== Ppt1 – Palmitoyl-protein thioesterase 1 in Drosophila melanogaster ==

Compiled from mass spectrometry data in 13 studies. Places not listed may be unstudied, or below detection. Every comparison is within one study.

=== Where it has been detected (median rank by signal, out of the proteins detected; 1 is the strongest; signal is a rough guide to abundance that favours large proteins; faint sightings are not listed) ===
S2R+ cells: #910 of 4200 (1 study)
midgut: #950 of 1900 (2 studies, 380 to 1500)
male accessory gland: #910 of 1500 (1 study)
flight muscle: #1400 of 2200 (1 study)
testis: #2300 of 5700 (1 study)
head: #2700 of 5800 (2 studies, 2600 to 2700)
prepupa: #3100 of 6900 (1 study)

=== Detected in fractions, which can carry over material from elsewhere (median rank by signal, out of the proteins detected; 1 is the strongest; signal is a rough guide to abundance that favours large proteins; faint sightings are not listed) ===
S2 cells, lipid droplets: #920 of 4100 (1 study)
L2-4 cells, membranes: #1100 of 3900 (1 study)

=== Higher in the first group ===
POLγ exonuclease-deficient mtDNA mutator vs tamas wild-type control — fat body of third instar Drosophila melanogaster larvae — 2.4-fold (n=4)
POLγ exonuclease-deficient mtDNA mutator vs tamas wild-type control — whole third instar Drosophila melanogaster larvae — 2.4-fold (n=4)

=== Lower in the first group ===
salm knockdown vs wild type — indirect flight muscles of adult Drosophila melanogaster — 1.8-fold (n=2)
heterozygous atg2 mutation vs mtDNA mutator alone — whole third instar Drosophila melanogaster larvae — 1.7-fold (n=4)
heterozygous dilp1 mutation vs mtDNA mutator alone — whole third instar Drosophila melanogaster larvae — 2.1-fold (n=4)
heterozygous tim14 mutation vs mtDNA mutator alone — whole third instar Drosophila melanogaster larvae — 1.9-fold (n=4)